## Sus scrofa GFAP – Glial fibrillary acidic protein

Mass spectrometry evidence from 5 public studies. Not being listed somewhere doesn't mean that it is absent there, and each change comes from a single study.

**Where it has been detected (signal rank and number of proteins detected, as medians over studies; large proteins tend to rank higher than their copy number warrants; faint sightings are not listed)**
caudate nucleus  #4 of 5100 (1 study)
cerebral cortex  #4 of 4600 (1 study)
cerebrospinal fluid  #200 of 740 (1 study)
vocal fold  #310 of 1600 (1 study)
ileal contents  #140 of 270 (1 study)
small intestine submucosa  #410 of 1300 (1 study)
heart  #1500 of 2400 (1 study)
pancreas  #4500 of 6900 (1 study)